## Compounds identified in semi-hard and soft cow's milk cheeses by LC-MS/MS

Semi-hard or soft cheeses made from cow's milk were extracted with ethanol and analysed by reverse-phase liquid chromatography with tandem mass spectrometry in positive ion mode. Compounds were named by matching fragmentation spectra to reference libraries. Cheese ripening releases peptides and amino acids from caseins.

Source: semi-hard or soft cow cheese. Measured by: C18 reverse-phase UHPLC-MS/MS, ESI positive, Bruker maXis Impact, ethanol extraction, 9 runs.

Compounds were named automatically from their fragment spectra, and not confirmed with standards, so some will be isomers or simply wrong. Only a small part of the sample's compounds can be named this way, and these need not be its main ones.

Tryptophan: identified in 9 of 9 runs; Tyrosine: identified in 8 of 9 runs; Tyrosyl-proline: identified in 7 of 9 runs; Histidine: identified in 5 of 9 runs; pyroGlu-Pro: identified in 4 of 9 runs; Phenylalanine: identified in 3 of 9 runs; Tetrahydroharman-3-carboxylic acid: identified in 3 of 9 runs; Val-Pro-Pro: identified in 3 of 9 runs; Valylproline: identified in 2 of 9 runs.

Proline-containing peptides from casein breakdown, including Tyr-Pro, pyroGlu-Pro and the tripeptide Val-Pro-Pro, are recurrent identifications. Val-Pro-Pro is one of the lactotripeptides studied for inhibition of angiotensin-converting enzyme.